**LOC_Os10g22950 – Anther ethylene-upregulated protein ER1, putative, expressed, Oryza sativa [Q339A6]**

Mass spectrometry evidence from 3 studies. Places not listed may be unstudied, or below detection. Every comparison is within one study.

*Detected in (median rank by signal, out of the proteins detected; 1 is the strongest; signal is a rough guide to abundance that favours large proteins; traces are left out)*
  leaf (Oryza sativa with Magnaporthe oryzae) [no. 1200 of 2300 (1 study)]
  leaf [no. 1800 of 4500 (2 studies, 1400 to 2200)]
  shoot [no. 1900 of 4300 (1 study)]
  shoot (Oryza sativa with Rhizoctonia solani) [no. 2000 of 4300 (1 study)]

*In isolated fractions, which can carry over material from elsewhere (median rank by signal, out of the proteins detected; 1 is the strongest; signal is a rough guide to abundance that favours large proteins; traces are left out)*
  shoot, extracellular vesicles [no. 1100 of 3900 (1 study)]